Title: MDH2 – Malate dehydrogenase, mitochondrial, Felis catus [K0J107]

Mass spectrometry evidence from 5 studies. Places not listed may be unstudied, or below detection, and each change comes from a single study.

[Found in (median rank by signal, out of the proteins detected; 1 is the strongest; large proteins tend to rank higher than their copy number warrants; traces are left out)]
  heart: no. 13 of 530 (1 study)
  oocytes: no. 46 of 3200 (1 study)
  brain: no. 32 of 1300 (1 study)
  renal medulla: no. 62 of 2400 (1 study)
  skeletal muscle: no. 74 of 2100 (1 study)
  renal cortex: no. 92 of 2600 (1 study)
  adipose tissue: no. 180 of 350 (1 study)
  connective tissue: no. 710 of 1800 (1 study)